Tmem9b, Transmembrane protein 9B, Mus musculus [Q9JJR8]

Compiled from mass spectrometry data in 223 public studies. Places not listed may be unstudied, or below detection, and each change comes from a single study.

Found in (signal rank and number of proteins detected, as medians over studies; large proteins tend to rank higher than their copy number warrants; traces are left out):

* mast cells — rank 1300 of 6600 (1 study)
* liver-recruited macrophages — rank 1100 of 4600 (1 study)
* quadriceps muscle — rank 1000 of 3100 (1 study)
* intestine — rank 1700 of 7800 (2 studies, 1400 to 2000)
* naive CD4+ T cells — rank 1400 of 4500 (1 study)
* fetal liver HSPCs — rank 1300 of 3800 (1 study)
* BV-2 cells — rank 2100 of 6200 (3 studies, 1800 to 4200)
* cultured microglia — rank 2300 of 7000 (1 study)
* gastric epithelial cells — rank 1900 of 4400 (1 study)
* γδT17 cells — rank 2200 of 6100 (1 study)
* striatum — rank 2300 of 6500 (5 studies, 1500 to 5100)
* cerebrospinal fluid — rank 1200 of 1900 (2 studies, 1200 to 1300)
* thalamus — rank 2700 of 8800 (1 study)
* hippocampal CA pyramidal cell layer — rank 1900 of 3800 (1 study)
* Paneth cells (Mus musculus with Salmonella enterica) — rank 2100 of 4600 (1 study)
* intestinal epithelial cells — rank 2600 of 7300 (1 study)
* cerebral cortex — rank 2500 of 6600 (9 studies, middle half 2300 to 2800)
* macrophages — rank 2300 of 5500 (2 studies, 1500 to 3000)
* renal proximal tubule cells — rank 1400 of 2000 (1 study)
* kidney — rank 2600 of 7000 (8 studies, middle half 2300 to 2800)
* podocytes — rank 2800 of 7400 (1 study)
* brown adipose tissue — rank 2900 of 7900 (1 study)
* hypothalamus — rank 2600 of 6200 (4 studies, 1500 to 3300)
* gonadal white adipocytes — rank 2900 of 7600 (1 study)
* subcutaneous adipose tissue — rank 3200 of 8700 (1 study)
* olfactory bulb — rank 2400 of 5200 (2 studies, 2400 to 2500)
* hepatocytes — rank 2800 of 6600 (3 studies, 2500 to 3400)
* circle of Willis — rank 2100 of 4000 (1 study)
* brain — rank 2700 of 6100 (19 studies, middle half 2300 to 3300)
* CD4+ T cells — rank 2900 of 7100 (3 studies, 2300 to 4000)
* hippocampus — rank 2500 of 5000 (23 studies, middle half 2000 to 3200)
* visceral adipose tissue — rank 3300 of 8700 (1 study)
* tenocytes — rank 2800 of 6200 (1 study)
* cerebellum — rank 2800 of 6300 (4 studies, 2600 to 3700)
* spinal cord stem cell cultures — rank 2500 of 4900 (1 study)
* C2C12 myotubes — rank 2600 of 5300 (2 studies, 2100 to 3100)
* brain endothelial cells — rank 2600 of 5200 (2 studies, 1900 to 3300)
* jejunum — rank 3200 of 7600 (2 studies, 2900 to 3400)
* Paneth cells — rank 2500 of 4600 (1 study)
* fibroblasts — rank 3300 of 7900 (1 study)
* prefrontal cortex — rank 2800 of 5600 (4 studies, 2300 to 3700)
* spinal cord macrophages — rank 3500 of 8400 (1 study)
* dentate gyrus granule cell layer — rank 2300 of 3700 (1 study)
* colon — rank 3600 of 8800 (3 studies, 2900 to 4200)
* mixed forebrain culture — rank 2300 of 3300 (1 study)
* microglia — rank 3200 of 6700 (6 studies, 2800 to 4000)
* pancreatic cancer cells — rank 3300 of 7100 (1 study)
* cortical neurons — rank 3300 of 6900 (3 studies, 3000 to 3900)
* embryonic fibroblasts — rank 3300 of 6900 (7 studies, 2300 to 5000)
* skeletal muscle — rank 3500 of 7500 (2 studies, 2900 to 4100)
* small intestine — rank 3300 of 6900 (1 study)
* cortico-hippocampal neurons — rank 2500 of 3800 (1 study)
* intestinal crypts — rank 2600 of 4100 (1 study)
* retina — rank 3200 of 6100 (5 studies, 2700 to 5100)
* RAW264.7 cells — rank 3300 of 6200 (1 study)
* dorsal root ganglion — rank 3700 of 7900 (3 studies, 3100 to 4800)
* colon epithelial cells — rank 3500 of 6800 (3 studies, 2600 to 4700)
* aorta — rank 2900 of 4800 (1 study)
* spleen — rank 3700 of 7800 (4 studies, 2600 to 4700)
* testis — rank 3800 of 7800 (4 studies, 2800 to 5100)
* activated CD4+ T cells — rank 3000 of 4800 (1 study)
* cytotoxic T cells — rank 3500 of 6600 (5 studies, 2200 to 4400)
* colon (Mus musculus with Citrobacter rodentium) — rank 3000 of 4700 (1 study)
* kidney glomerulus — rank 4000 of 8800 (1 study)
* peritoneal macrophages — rank 3600 of 6800 (1 study)
* splenic red pulp macrophages — rank 3500 of 6400 (1 study)
* corpus callosum — rank 3100 of 5100 (2 studies, 2900 to 3400)
* glomerulus — rank 3700 of 7400 (2 studies, 3300 to 4200)
* primary neurons — rank 4200 of 9200 (1 study)
* bone marrow-derived macrophages — rank 3500 of 6300 (6 studies, 2600 to 5100)
* astrocytes — rank 3700 of 6800 (2 studies, 2100 to 5200)
* peritoneal mast cells — rank 3000 of 4700 (1 study)
* bone marrow inflammatory monocytes — rank 3700 of 6700 (1 study)
* CD8+ T cells — rank 3800 of 7100 (6 studies, 3200 to 4800)
* small intestine epithelium — rank 3200 of 4900 (1 study)
* Th2 cells — rank 3900 of 7100 (1 study)
* hippocampal neurons — rank 4200 of 8000 (1 study)
* liver — rank 3800 of 6500 (12 studies, middle half 3000 to 4600)
* pancreatic islets — rank 4000 of 7200 (4 studies, 3600 to 4000)
* lung tumor — rank 3500 of 5500 (1 study)
* pericytes — rank 3400 of 5000 (1 study)
* glomeruli — rank 4700 of 9700 (1 study)
* colon epithelium (Mus musculus with Citrobacter rodentium) — rank 3800 of 6300 (1 study)
* pelvis — rank 3700 of 6100 (1 study)
* J774A.1 cells — rank 3700 of 5900 (1 study)
* thoracic aorta — rank 4300 of 7900 (1 study)
* ML-1 cells — rank 4000 of 7000 (1 study)
* lung — rank 4400 of 8200 (4 studies, 3200 to 5400)
* subcutaneous white adipose tissue — rank 4000 of 6900 (2 studies, 4000 to 4100)
* liver sinusoidal endothelial cells — rank 3900 of 6500 (1 study)
* hematopoietic progenitor cells — rank 4000 of 6600 (1 study)
* epididymal white adipose tissue — rank 4100 of 6700 (2 studies, 3700 to 4500)
* small cell lung cancer cells — rank 3800 of 5700 (1 study)
* thymus — rank 4500 of 8000 (1 study)
* MH22a cells — rank 4000 of 6300 (1 study)
* hippocampal graft (Homo sapiens with Mus musculus) — rank 4500 of 7600 (1 study)
* Ba/F3 cells — rank 3900 of 5700 (1 study)
* T cells — rank 4400 of 7400 (1 study)
* round spermatids — rank 4300 of 7000 (1 study)
* cortex — rank 4200 of 6700 (1 study)
* proximal colon — rank 4000 of 5900 (1 study)
* N9 microglia — rank 4100 of 6300 (1 study)
* ileum — rank 4100 of 6100 (1 study)
* distal colon — rank 4100 of 6000 (1 study)
* MutuDC cells — rank 4300 of 6400 (1 study)
* diaphragm — rank 4200 of 6100 (1 study)
* spermatocytes — rank 4500 of 7000 (1 study)
* C2C12 cells — rank 4600 of 7200 (1 study)
* forebrain — rank 4700 of 7600 (1 study)
* NIH-3T3 cells — rank 4500 of 6800 (1 study)
* kidney tubules — rank 4400 of 6600 (1 study)
* pancreas — rank 5000 of 7900 (1 study)

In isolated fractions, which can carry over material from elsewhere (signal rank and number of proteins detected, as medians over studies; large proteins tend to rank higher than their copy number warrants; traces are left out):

* bone marrow-derived macrophages, phagosomes — rank 320 of 2100 (1 study)
* brain, extracellular vesicles — rank 570 of 3700 (1 study)
* striatum, synaptosomes — rank 2000 of 7800 (1 study)

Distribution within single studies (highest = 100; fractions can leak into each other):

* BV-2 cells 100, cultured microglia 76, microglia 24
* brain 100, kidney 97, liver 44
* fractions of 4T1 cells: motile vesicles 100, 2800 g pellet 23, blebbisomes 17, large extracellular vesicles 12, down to small extracellular vesicles 6

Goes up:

* primary B cells from mouse lymph nodes | activated vs naive | 1.6-fold (n=3)
* CD19+ B cells sorted from lymph nodes of adult C57BL/6 mice | LPS and IL-4 (24 h) vs naive | 2-fold (n=3)
* splenic CD23+ B cells from mice, purified and stimulated in vitro | TLR9 ligand added vs none, in wild-type B cells stimulated with anti-IgM and anti-CD40 | 1.4-fold (n=4)
* splenic CD23+ B cells from mice, purified and stimulated in vitro | TLR9 ligand added vs none, in Rock1 knockout B cells stimulated with anti-IgM and anti-CD40 | 1.3-fold (n=4)
* B cells purified from lymph nodes of adult C57BL/6 mice | anti-CD40 (40 h) vs naive | 1.9-fold (n=3)
* B cells purified from lymph nodes of adult C57BL/6 mice | anti-CD40 + IL-4 (40 h) vs naive | 3.1-fold (n=3)
* B cells purified from lymph nodes of adult C57BL/6 mice | anti-IgM + anti-CD40 (40 h) vs naive | 2-fold (n=3)
* B cells purified from lymph nodes of adult C57BL/6 mice | anti-IgM + anti-CD40 + IL-4 (40 h) vs naive | 2.3-fold (n=3)
* B cells purified from lymph nodes of adult C57BL/6 mice | anti-IgM + IL-4 (40 h) vs naive | 2.3-fold (n=3)
* membrane fraction of bone marrow cells from INR leukemic mice co-cultured with bone marrow endothelial cells | Compound 27 Elovl1 inhibitor (7 days) vs vehicle | 1.9-fold (n=3)
* primary CD4+ T cells from mice transduced with an empty vector | CD3/CD28 activation for 48 h vs non-stimulated, empty vector | 1.5-fold (n=4)
* mouse embryonic fibroblasts and early iPSC colonies during reprogramming with Yamanaka factors | CYLD-deficient vs wild-type, day 3 of reprogramming | 1.6-fold (n=3)
* kidney of C57BL/6J mice | 4 weeks vs 1 week of age | 1.6-fold (n=10)
* cytoplasmic fraction of livers from 3-month-old C57BL/6 mice | hepatocyte-specific Atg7 knockout vs control | 1.7-fold
* cultured primary mouse mast cells | IgE and IL-4 vs untreated | 1.7-fold (n=4)
* cultured primary mouse mast cells | IL-4 and IL-33 vs untreated | 1.8-fold (n=4)
* cultured primary mouse mast cells | IgE, IL-4 and IL-33 vs untreated | 1.8-fold (n=4)
* pancreatic islets of female mice | beta-cell Vps41 knockout vs floxed control | 1.7-fold (n=3)
* primary hepatocytes isolated from liver of adult male C57BL/6NTac mice and 2D-cultured vs liver of adult male C57BL/6NTac mice | 24 h 2D culture of primary hepatocytes vs whole liver | 3.1-fold (n=8)

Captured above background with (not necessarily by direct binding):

* antibody pull-downs from solubilized mouse brain membranes | anti-TMEM9B pull-down from wild-type vs Tmem9b knockout mice | 16-fold (n=3)

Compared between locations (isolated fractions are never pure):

* extracellular vesicles from mouse 4T1 breast cancer cells | MoVes vs small EVs | 20-fold higher (n=3)
* extracellular vesicles from mouse 4T1 breast cancer cells | MoVes vs large EVs | 7.4-fold higher (n=3)
* Mus musculus | dorsal spinal cord vs dorsal root ganglia | 1.7-fold lower (n=6)
* Mus musculus nuclear extract | kidney vs liver, ZT4 | 4.2-fold higher (n=3)
* Mus musculus nuclear extract | kidney vs liver, ZT7 | 3.6-fold higher (n=3)
* Mus musculus nuclear extract | kidney vs liver, ZT10 | 2.9-fold higher (n=3)
* Mus musculus | liver vs brain | 2.3-fold lower (n=2)
* Mus musculus T-cell blasts | TIS vs parental cell lysate | quantified only in CD4 TIS (n=3)
* Mus musculus T-cell blasts | exosomes vs parental cell lysate | 6.5-fold higher (n=3)

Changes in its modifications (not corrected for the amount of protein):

* S138 phosphorylation (Q9JJR8): ULK1/ULK2 double knockout mouse embryonic fibroblasts | human ULK1 re-expression vs vector control, both starved in HBSS | 5.5-fold higher (n=5)
* S143 phosphorylation (Q9JJR8): ULK1/ULK2 double knockout mouse embryonic fibroblasts | human ULK1 re-expression vs vector control, both starved in HBSS | 5.4-fold higher (n=5)
* Y175 phosphotyrosine (Q9JJR8): mouse NMuMG mammary epithelial cells stably expressing the indicated construct | Fgfr2 lacking exon 18 vs full-length Fgfr2 | 1.7-fold lower (n=3)